Os04g0266900, transketolase in Oryza sativa [Q7XWP9]

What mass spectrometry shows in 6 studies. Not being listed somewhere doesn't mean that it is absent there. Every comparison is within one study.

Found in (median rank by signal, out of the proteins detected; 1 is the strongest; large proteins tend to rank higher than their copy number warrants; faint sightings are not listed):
• seed	no. 2000 of 6000 (1 study)
• seedling	no. 2200 of 4200 (1 study)
• leaf	no. 3400 of 7700 (4 studies, 260 to 6300)

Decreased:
• Schizotetranychus oryzae infestation vs control — leaves of greenhouse-grown Oryza sativa cv. Nipponbare plants — 1.9× (n=3)